## Protein content of teratomas grown in mice from wild-type human induced pluripotent stem cells [1-243 of 3414]

Wild-type human induced pluripotent stem cells were injected under the skin of immunodeficient NSG mice and left to form teratomas for several weeks. A teratoma is a disorganised tumour containing tissues derived from all three embryonic germ layers, so its proteome mixes many cell types. These wild-type tumours serve as the reference for teratomas from the same line lacking glucosylceramide synthase, the enzyme that starts glucosylceramide-based glycosphingolipid synthesis. Half of each explanted tumour was cryogenically ground and searched against human proteins only.

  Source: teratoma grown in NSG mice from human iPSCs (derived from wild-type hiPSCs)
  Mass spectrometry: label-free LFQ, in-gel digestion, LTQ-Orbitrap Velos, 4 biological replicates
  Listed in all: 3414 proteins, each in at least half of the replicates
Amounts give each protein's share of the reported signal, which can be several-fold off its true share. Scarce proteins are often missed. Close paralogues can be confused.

H2AC18/H2AC20: 7.4%; H4C1: 3.2%; H2BC14/H2BC15/H2BC9/…: 1.7%; HBA1: 1.4%; ACTG1: 1.4%; CRABP1: 1.1%; TUBA1B: 0.78%; TUBB4B: 0.78%; MIF: 0.77%; VIM: 0.75%; LGALS1: 0.72%; ENO1: 0.71%; PFN1: 0.68%; HBE1: 0.64%; CFL1: 0.63%; RPS27A/UBA52/UBB/…: 0.63%; TUBB2B: 0.62%; CRABP2: 0.57%; ACTG2: 0.57%; GAPDH: 0.52%; H1-4: 0.5%; TUBB: 0.49%; MYL6: 0.48%; GSTP1: 0.47%; HBB: 0.43%; H2AZ2/H2AZ1: 0.4%; RPS12: 0.4%; LDHA: 0.39%.
H1-5: 0.39%; H2AC6/H2AC25/H2AC4: 0.38%; TUBB8: 0.37%; YWHAZ: 0.37%; EEF1A1/EEF1A1P5: 0.37%; PPIA: 0.35%; ERH: 0.34%; CKB: 0.33%; H3C1/H3-4/H3-5: 0.32%; PKM: 0.31%; PRDX2: 0.3%; YWHAE: 0.3%; HSP90AA1: 0.29%; HMGB1/HMGB1P1: 0.29%; RPL23: 0.29%; FABP5: 0.29%; HNRNPK: 0.29%; LDHB: 0.28%; SNRPE: 0.28%; CRYAA: 0.27%; PGAM1: 0.26%; PFN2: 0.26%; SERPINH1: 0.26%; NUTF2: 0.25%; SNRPD3: 0.25%; HNRNPD: 0.25%; ANXA5: 0.25%; ACTB: 0.24%.
PDIA6: 0.24%; PGK1: 0.24%; FKBP1A: 0.23%; TPM1: 0.23%; RAB6A: 0.23%; RPL30: 0.22%; RBP1: 0.22%; TUBA1A/TUBA3D/TUBA3C/…: 0.22%; TPI1: 0.22%; ANXA6: 0.22%; ANXA2/ANXA2P2: 0.21%; TXN: 0.21%; PPIB: 0.21%; ATP5F1B: 0.21%; RPS5: 0.21%; RPS19: 0.2%; HSPA5: 0.2%; HNRNPA2B1: 0.2%; RPS8: 0.2%; PRDX6: 0.2%; MACROH2A1: 0.19%; RPL23A: 0.19%; RPS13: 0.19%; H2AX/H2AC1: 0.19%; H2BC21/H2BC3/H2BC17/…: 0.19%; RPS20: 0.19%; PRDX1: 0.19%; NME2: 0.19%.
FABP4: 0.18%; PEBP1: 0.18%; RPSA: 0.18%; BANF1: 0.17%; HNRNPA3: 0.17%; ABRACL: 0.17%; MYH9: 0.17%; RPS9: 0.17%; RPL18: 0.17%; MDH2: 0.17%; PHLDB1: 0.17%, detected in 2 of 4; RPS16: 0.17%; SRP14: 0.17%; RACK1: 0.16%; RPS15A: 0.16%; ATP5F1A: 0.16%; SET/SETSIP: 0.16%; SNRPD2: 0.16%; PHPT1: 0.16%; HNRNPH1: 0.16%; EIF4A1: 0.16%; RAB11B: 0.15%; RPS17: 0.15%; VDAC1: 0.15%; RPLP0/RPLP0P6: 0.15%; SNRPD1: 0.15%; ARPC4: 0.15%; ALDOA: 0.15%.
RAN: 0.15%; STMN1: 0.14%; HSP90B1: 0.14%; RPS18: 0.14%; FSCN1: 0.14%; HSPE1: 0.14%; KRT2: 0.14%; KRT8: 0.14%; PDIA3: 0.14%; ATP5F1D: 0.14%; HSPD1: 0.14%; HSPA8: 0.14%; PSMB2: 0.14%; NPM1: 0.13%; HNRNPU: 0.13%; RPL22: 0.13%; DYNLRB1/DYNLRB2: 0.13%; YWHAG: 0.13%; SLC25A5: 0.13%; HNRNPR: 0.13%; ILF2: 0.13%; EEF2: 0.13%; RPS10: 0.13%; PRDX5: 0.13%; RPL36: 0.13%; HNRNPA1/HNRNPA1L2: 0.13%; BGN: 0.13%; POSTN: 0.13%.
HSPB1: 0.13%; UBA1: 0.13%; RAB1B: 0.12%; HNRNPM: 0.12%; HNRNPC: 0.12%; GDI2: 0.12%; VCP: 0.12%; RPL27: 0.12%; PRDX4: 0.12%; HNRNPA0: 0.12%; SRSF3: 0.12%; RPS25: 0.12%; RPS27: 0.12%; PARK7: 0.12%; UBE2N: 0.12%; SRP9: 0.12%; RPL11: 0.12%; SH3BGRL: 0.12%; TPM4: 0.12%; CYCS: 0.12%; KCTD12: 0.12%; MDH1: 0.12%; ACTN4: 0.12%; LSM8: 0.12%; NCL: 0.11%; UBE2D3: 0.11%; CSTB: 0.11%; RPS7: 0.11%.
H1-10: 0.11%; PCBP1: 0.11%; RPS3: 0.11%; RPS28: 0.11%; PCBP2: 0.11%; VDAC2: 0.11%; PTBP1: 0.11%; TUBB3: 0.1%; GNB1: 0.1%; CALM3/CALM2/CALM1: 0.1%; YWHAQ: 0.1%; RBMX: 0.1%; MYH10: 0.1%; SRSF7: 0.1%; PPP2R1A: 0.1%; RPL9: 0.1%; CAPZA2: 0.1%; FGG: 0.1%; HSP90AB1: 0.1%; PGD: 0.1%; EEF1D: 0.1%; HNRNPH3: 0.1%; RPLP1: 0.099%; SH3BGRL3: 0.099%; RPL27A: 0.099%; PEA15: 0.098%; SFPQ: 0.097%; COL6A1: 0.096%.
RAP1B/RAP1BL: 0.096%; RPL14: 0.096%; SRSF1: 0.096%; P4HB: 0.095%; RALY: 0.094%; ANP32A: 0.094%; ARHGDIA: 0.093%; COL6A3: 0.091%; CLTC: 0.091%; RPS3A: 0.09%; GNB2: 0.09%; GSTM2: 0.09%; DDX39B: 0.09%; EEF1G: 0.089%; COX5A: 0.088%; HMGB2: 0.088%; KRT1: 0.088%; FLNA: 0.088%; COX5B: 0.088%; RPL24: 0.088%; CALR: 0.087%; PSMA6: 0.087%; ATP5MF: 0.087%; RPS21: 0.087%; HSPA1B/HSPA1A: 0.086%; CRYBA1: 0.086%; PHB2: 0.086%; CNN3: 0.085%.
SOD1: 0.083%; RPL7A: 0.083%; SNRPA: 0.083%; RAB5C: 0.082%; ARF1/ARF3: 0.082%; SSBP1: 0.081%; NUDT21: 0.081%; NAP1L1: 0.081%; DPYSL2: 0.08%; TF: 0.08%; RPS26/RPS26P11: 0.08%; IDH2: 0.079%; TBCA: 0.079%; SYNCRIP: 0.078%; TGFBI: 0.078%; KRT19: 0.077%; EEF1B2: 0.077%; PDCD5: 0.077%; RPL7: 0.077%.

Besides histones, actin, tubulins and glycolytic enzymes, the most abundant proteins include neural-lineage markers such as CRABP1, CRABP2, TUBB2B and creatine kinase B, alongside smooth-muscle actin (ACTG2) and alpha-crystallin A, which fits the varied tissues of a teratoma. Embryonic epsilon-globin (HBE1) appears alongside adult globins. The tumours grew in mice and contain host blood and stroma, so hemoglobins, albumin and other conserved proteins may partly come from the mouse rather than from the human cells.